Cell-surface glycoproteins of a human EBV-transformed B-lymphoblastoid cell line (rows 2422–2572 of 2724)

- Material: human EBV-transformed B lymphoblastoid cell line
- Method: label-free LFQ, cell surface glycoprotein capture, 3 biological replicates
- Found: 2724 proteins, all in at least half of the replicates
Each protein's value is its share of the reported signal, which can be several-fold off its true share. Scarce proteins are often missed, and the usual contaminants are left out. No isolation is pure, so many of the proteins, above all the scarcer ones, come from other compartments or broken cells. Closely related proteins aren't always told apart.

Rank	Gene	Accession	Protein	Amount (ppm)	Found in	Usual location
2422	NDRG3	Q9UGV2	Protein NDRG3	7.6	3/3	
2423	AIP	O00170	AH receptor-interacting protein	7.6	2/3	cytoplasm
2424	QTRT2	Q9H974	Queuine tRNA-ribosyltransferase accessory subunit 2	7.6	2/3	cytoplasm and mitochondrion
2425	CLK3	P49761	Dual specificity protein kinase CLK3	7.6	2/3	nucleus and cytoplasm
2426	REL	Q04864	Proto-oncogene c-Rel	7.6	3/3	nucleus
2427	FANCD2	Q9BXW9	Fanconi anemia group D2 protein	7.5	3/3	nucleus
2428	ATRX	P46100	Transcriptional regulator ATRX	7.5	3/3	nucleus and chromosome
2429	KIF15	Q9NS87	Kinesin-like protein KIF15	7.5	2/3	cytoplasm and cytoskeleton
2430	BRD3	Q15059	Bromodomain-containing protein 3	7.5	2/3	nucleus and chromosome
2431	ACOT8	O14734	Acyl-coenzyme A thioesterase 8	7.5	2/3	peroxisome
2432	ZNF687	Q8N1G0	Zinc finger protein 687	7.4	3/3	cytoplasm and nucleus
2433	CDC27	P30260	Cell division cycle protein 27 homolog	7.4	3/3	nucleus and cytoplasm
2434	PSMA1	P25786	Proteasome subunit alpha type-1	7.3	3/3	cytoplasm and nucleus
2435	ATP5F1D	P30049	ATP synthase F(1) complex subunit delta, mitochondrial	7.3	3/3	mitochondrion
2436	DYNC1I2	Q13409	Cytoplasmic dynein 1 intermediate chain 2	7.3	3/3	cytoplasm and cytoskeleton
2437	CCDC28B	Q9BUN5	Coiled-coil domain-containing protein 28B	7.3	3/3	cytoplasm and cytoskeleton
2438	CERS4	Q9HA82	Ceramide synthase 4	7.3	2/3	endoplasmic reticulum
2439	CUL5	Q93034	Cullin-5	7.3	2/3	nucleus
2440	TGFB1	P01137	Transforming growth factor beta-1 proprotein	7.3	3/3	secreted and extracellular space
2441	THOC6	Q86W42	THO complex subunit 6	7.2	3/3	nucleus
2442	SLC33A1	O00400	Acetyl-coenzyme A transporter 1	7.2	3/3	endoplasmic reticulum
2443	CRYZ	Q08257	Quinone oxidoreductase	7.2	3/3	cytoplasm
2444	UBIAD1	Q9Y5Z9	UbiA prenyltransferase domain-containing protein 1	7.2	3/3	endoplasmic reticulum and Golgi
2445	CTSD	P07339	Cathepsin D	7.2	2/3	lysosome and melanosome
2446	RABL3	Q5HYI8	Rab-like protein 3	7.1	3/3	
2447	SNX8	Q9Y5X2	Sorting nexin-8	7.1	3/3	early endosome membrane
2448	PYCR3	Q53H96	Pyrroline-5-carboxylate reductase 3	7.1	3/3	cytoplasm
2449	TBXAS1	P24557	Thromboxane-A synthase	7.1	3/3	endoplasmic reticulum
2450	RSBN1	Q5VWQ0	Lysine-specific demethylase 9	7.1	2/3	nucleus
2451	EMC8	O43402	ER membrane protein complex subunit 8	7	3/3	endoplasmic reticulum
2452	FKBP15	Q5T1M5	FK506-binding protein 15	7	2/3	cytoplasm and cell projection
2453	PSMB10	P40306	Proteasome subunit beta type-10	7	3/3	cytoplasm and nucleus
2454	PGRMC1	O00264	Membrane-associated progesterone receptor component 1	7	2/3	microsome membrane and smooth endoplasmic reticulum membrane
2455	CLN3	Q13286	Battenin	7	3/3	lysosome and late endosome
2456	AHCYL1/AHCYL2	O43865	S-adenosylhomocysteine hydrolase-like protein 1	7	2/3	endoplasmic reticulum and cytoplasm
2457	ZNF121	P58317	Zinc finger protein 121	7	3/3	nucleus
2458	SEC13	P55735	Protein SEC13 homolog	7	2/3	cytoplasmic vesicle and copii-coated vesicle membrane
2459	ABCA7	Q8IZY2	Phospholipid-transporting ATPase ABCA7	7	2/3	cell membrane and Golgi
2460	POLDIP3	Q9BY77	Polymerase delta-interacting protein 3	7	3/3	nucleus and cytoplasm
2461	LDAH	Q9H6V9	Lipid droplet-associated hydrolase	6.9	3/3	lipid droplet and endoplasmic reticulum
2462	SELENOT	P62341	Thioredoxin reductase-like selenoprotein T	6.9	2/3	endoplasmic reticulum
2463	BAX	Q07812	Apoptosis regulator BAX	6.9	3/3	mitochondrion and cytoplasm
2464	TYW3	Q6IPR3	tRNA wybutosine-synthesizing protein 3 homolog	6.9	3/3	
2465	VPS18	Q9P253	Vacuolar protein sorting-associated protein 18 homolog	6.9	3/3	late endosome membrane and lysosome
2466	COG4	Q9H9E3	Conserved oligomeric Golgi complex subunit 4	6.9	3/3	cytoplasm and cytosol
2467	KIFC1	Q9BW19	Kinesin-like protein KIFC1	6.9	3/3	nucleus and cytoplasm
2468	CORO1B	Q9BR76	Coronin-1B	6.9	2/3	cytoplasm and cytoskeleton
2469	HEATR3	Q7Z4Q2	HEAT repeat-containing protein 3	6.9	3/3	
2470	IPO8	O15397	Importin-8	6.9	3/3	cytoplasm and nucleus
2471	KCMF1	Q9P0J7	E3 ubiquitin-protein ligase KCMF1	6.9	3/3	cytoplasm and late endosome
2472	RAVER1	Q8IY67	Ribonucleoprotein PTB-binding 1	6.8	3/3	nucleus and cytoplasm
2473	PSMA3	P25788	Proteasome subunit alpha type-3	6.8	3/3	cytoplasm and nucleus
2474	MPG	P29372	DNA-3-methyladenine glycosylase	6.8	3/3	cytoplasm and mitochondrion
2475	ARHGEF7	Q14155	Rho guanine nucleotide exchange factor 7	6.8	3/3	cell junction and focal adhesion
2476	LPCAT3	Q6P1A2	Lysophospholipid acyltransferase 5	6.8	3/3	endoplasmic reticulum
2477	RPS19BP1	Q86WX3	Active regulator of SIRT1	6.8	2/3	nucleus and nucleolus
2478	ACAD8	Q9UKU7	Isobutyryl-CoA dehydrogenase, mitochondrial	6.8	2/3	mitochondrion
2479	DYNLT1	P63172	Dynein light chain Tctex-type 1	6.7	2/3	Golgi and cytoplasm
2480	TMEM245	Q9H330	Transmembrane protein 245	6.7	3/3	membrane
2481	IMP4	Q96G21	U3 small nucleolar ribonucleoprotein protein IMP4	6.7	3/3	nucleus and nucleolus
2482	SMN1	Q16637	Survival motor neuron protein	6.7	2/3	nucleus and gem
2483	GCAT	O75600	2-amino-3-ketobutyrate coenzyme A ligase, mitochondrial	6.6	2/3	mitochondrion and nucleus
2484	GLB1	P16278	Beta-galactosidase	6.6	2/3	lysosome and cytoplasm
2485	MAN2A2	P49641	Alpha-mannosidase 2x	6.6	2/3	Golgi
2486	EIF3H	O15372	Eukaryotic translation initiation factor 3 subunit H	6.6	3/3	cytoplasm
2487	PLIN3	O60664	Perilipin-3	6.6	3/3	lipid droplet and endosome membrane
2488	MLF2	Q15773	Myeloid leukemia factor 2	6.6	3/3	cytoplasm and nucleus
2489	POLR2E	P19388	DNA-directed RNA polymerases I, II, and III subunit RPABC1	6.6	2/3	nucleus and nucleolus
2490	TMEM201	Q5SNT2	Transmembrane protein 201	6.5	3/3	nucleus and cytoplasm
2491	SNTB2	Q13425	Beta-2-syntrophin	6.5	3/3	membrane and cytoplasmic vesicle
2492	PELO	Q9BRX2	Protein pelota homolog	6.5	3/3	cytoplasm
2493	RAB5A	P20339	Ras-related protein Rab-5A	6.5	2/3	cell membrane and early endosome membrane
2494	EPHA2	P29317	Ephrin type-A receptor 2	6.5	3/3	cell membrane and cell projection
2495	DHFR	P00374	Dihydrofolate reductase	6.5	2/3	mitochondrion and cytoplasm
2496	DSTN	P60981	Destrin	6.5	2/3	
2497	INTS12	Q96CB8	Integrator complex subunit 12	6.5	3/3	nucleus
2498	MTX1	Q13505	Metaxin-1	6.4	2/3	membrane and mitochondrion
2499	TMEM161A	Q9NX61	Transmembrane protein 161A	6.4	2/3	membrane
2500	MSH3	P20585	DNA mismatch repair protein Msh3	6.4	3/3	
2501	CTDP1	Q9Y5B0	RNA polymerase II subunit A C-terminal domain phosphatase	6.4	3/3	nucleus and cytoplasm
2502	DPM3	Q9P2X0	Dolichol-phosphate mannosyltransferase subunit 3	6.4	3/3	endoplasmic reticulum
2503	DAAM1	Q9Y4D1	Disheveled-associated activator of morphogenesis 1	6.4	3/3	cytoplasm and cytoskeleton
2504	MTPN	P58546	Myotrophin	6.4	2/3	cytoplasm and nucleus
2505	GAPVD1	Q14C86	GTPase-activating protein and VPS9 domain-containing protein 1	6.4	2/3	membrane and endosome
2506	COG3	Q96JB2	Conserved oligomeric Golgi complex subunit 3	6.4	3/3	Golgi
2507	CDC16	Q13042	Cell division cycle protein 16 homolog	6.3	3/3	cytoplasm and cytoskeleton
2508	EXOG	Q9Y2C4	Nuclease EXOG, mitochondrial	6.3	2/3	mitochondrion
2509	SARNP	P82979	SAP domain-containing ribonucleoprotein	6.3	2/3	nucleus
2510	MRPS28	Q9Y2Q9	Small ribosomal subunit protein bS1m	6.3	2/3	mitochondrion
2511	FN3KRP	Q9HA64	Ketosamine-3-kinase	6.3	3/3	
2512	CD180	Q99467	CD180 antigen	6.2	3/3	cell membrane
2513	SEC61G	P60059	Protein transport protein Sec61 subunit gamma	6.2	3/3	endoplasmic reticulum
2514	RASSF2	P50749	Ras association domain-containing protein 2	6.2	2/3	nucleus and cytoplasm
2515	GTF2H2C/GTF2H2	Q6P1K8	General transcription factor IIH subunit 2-like protein	6.2	3/3	nucleus
2516	LIMD1	Q9UGP4	LIM domain-containing protein 1	6.2	3/3	cytoplasm and nucleus
2517	TRAF4	Q9BUZ4	TNF receptor-associated factor 4	6.2	2/3	cytoplasm and nucleus
2518	CMSS1	Q9BQ75	Protein CMSS1	6.1	3/3	
2519	MTF2	Q9Y483	Metal-response element-binding transcription factor 2	6.1	3/3	nucleus
2520	PIP4K2B	P78356	Phosphatidylinositol 5-phosphate 4-kinase type-2 beta	6.1	2/3	endoplasmic reticulum and cell membrane
2521	ORAI3	Q9BRQ5	Protein orai-3	6.1	2/3	cell membrane
2522	DAGLB	Q8NCG7	Diacylglycerol lipase-beta	6	3/3	cell membrane
2523	RRAGC/RRAGD	Q9HB90	Ras-related GTP-binding protein C	6	3/3	cytoplasm and nucleus
2524	TIMMDC1	Q9NPL8	Complex I assembly factor TIMMDC1, mitochondrial	6	2/3	mitochondrion
2525	TBP/TBPL2	P20226	TATA-box-binding protein	6	2/3	nucleus
2526	RTCA	O00442	RNA 3'-terminal phosphate cyclase	6	2/3	nucleus and nucleoplasm
2527	TTLL12	Q14166	Tubulin--tyrosine ligase-like protein 12	6	2/3	cytoplasm and midbody
2528	GTF3A	Q92664	Transcription factor IIIA	5.9	3/3	nucleus
2529	BLM	P54132	RecQ-like DNA helicase BLM	5.9	2/3	nucleus
2530	TEX264	Q9Y6I9	Testis-expressed protein 264	5.9	3/3	endoplasmic reticulum and cytoplasmic vesicle
2531	SUPV3L1	Q8IYB8	ATP-dependent RNA helicase SUPV3L1, mitochondrial	5.9	2/3	nucleus and mitochondrion
2532	TGS1	Q96RS0	Trimethylguanosine synthase	5.9	3/3	cytoplasm and nucleus
2533	LRP8	Q14114	Low-density lipoprotein receptor-related protein 8	5.8	2/3	cell membrane and secreted
2534	TMED3	Q9Y3Q3	Transmembrane emp24 domain-containing protein 3	5.8	3/3	endoplasmic reticulum and Golgi
2535	MSRA	Q9UJ68	Mitochondrial peptide methionine sulfoxide reductase	5.8	2/3	mitochondrion and cytoplasm
2536	YWHAH	Q04917	14-3-3 protein eta	5.8	2/3	
2537	FOXRED1	Q96CU9	FAD-dependent oxidoreductase domain-containing protein 1	5.7	2/3	mitochondrion
2538	MX2	P20592	Interferon-induced GTP-binding protein Mx2	5.7	2/3	cytoplasm and nucleus
2539	AP3S1	Q92572	AP-3 complex subunit sigma-1	5.7	3/3	Golgi and cytoplasmic vesicle membrane
2540	THOC5	Q13769	THO complex subunit 5	5.7	3/3	nucleus and cytoplasm
2541	TYMS	P04818	Thymidylate synthase	5.7	2/3	nucleus and cytoplasm
2542	MEPCE	Q7L2J0	7SK snRNA methylphosphate capping enzyme	5.7	3/3	nucleus
2543	EBF1/EBF3	Q9UH73	Transcription factor COE1	5.7	2/3	nucleus
2544	UBE2G2	P60604	Ubiquitin-conjugating enzyme E2 G2	5.6	2/3	endoplasmic reticulum and lipid droplet
2545	CWF19L1	Q69YN2	CWF19-like protein 1	5.6	3/3	
2546	CXXC1	Q9P0U4	CXXC-type zinc finger protein 1	5.6	3/3	nucleus
2547	RAI1	Q7Z5J4	Retinoic acid-induced protein 1	5.6	3/3	cytoplasm and nucleus
2548	SMARCAL1	Q9NZC9	SWI/SNF-related matrix-associated actin-dependent regulator of chromatin subfamily A-like protein 1	5.6	3/3	nucleus
2549	SP1	P08047	Transcription factor Sp1	5.6	3/3	nucleus and cytoplasm
2550	EMC3	Q9P0I2	ER membrane protein complex subunit 3	5.6	3/3	endoplasmic reticulum
2551	ARFGAP3	Q9NP61	ADP-ribosylation factor GTPase-activating protein 3	5.6	3/3	cytoplasm and Golgi
2552	TLE3/TLE1/TLE4/…	Q04726	Transducin-like enhancer protein 3	5.5	3/3	nucleus
2553	C8orf33	Q9H7E9	UPF0488 protein C8orf33	5.5	2/3	
2554	CHUK	O15111	Inhibitor of nuclear factor kappa-B kinase subunit alpha	5.5	3/3	cytoplasm and nucleus
2555	TMEM106B	Q9NUM4	Transmembrane protein 106B	5.5	3/3	late endosome membrane and lysosome
2556	GPR108	Q9NPR9	Protein GPR108	5.5	3/3	Golgi
2557	WDR76	Q9H967	WD repeat-containing protein 76	5.5	3/3	
2558	FUBP3	Q96I24	Far upstream element-binding protein 3	5.5	2/3	nucleus
2559	SKIC8	Q9GZS3	Superkiller complex protein 8	5.4	2/3	nucleus and cytoplasm
2560	JAG1	P78504	Protein jagged-1	5.4	3/3	membrane and cell membrane
2561	RBMX2	Q9Y388	RNA-binding motif protein, X-linked 2	5.4	3/3	nucleus
2562	ATR	Q13535	Serine/threonine-protein kinase ATR	5.4	3/3	nucleus and chromosome
2563	KDM3B	Q7LBC6	Lysine-specific demethylase 3B	5.4	2/3	nucleus
2564	CALCOCO2	Q13137	Calcium-binding and coiled-coil domain-containing protein 2	5.4	2/3	cytoplasm and perinuclear region
2565	TMEM11	P17152	Transmembrane protein 11, mitochondrial	5.3	3/3	mitochondrion
2566	GBE1	Q04446	1,4-alpha-glucan-branching enzyme	5.3	3/3	
2567	GNPAT	O15228	Dihydroxyacetone phosphate acyltransferase	5.3	2/3	peroxisome
2568	EIF4E	P06730	Eukaryotic translation initiation factor 4E	5.2	2/3	cytoplasm and p-body
2569	PMVK	Q15126	Phosphomevalonate kinase	5.2	3/3	cytoplasm and cytosol
2570	ALDH4A1	P30038	Delta-1-pyrroline-5-carboxylate dehydrogenase, mitochondrial	5.2	2/3	mitochondrion
2571	GDI2	P50395	Rab GDP dissociation inhibitor beta	5.2	2/3	cytoplasm and membrane
2572	ARHGAP4	P98171	Rho GTPase-activating protein 4	5.2	3/3	cytoplasm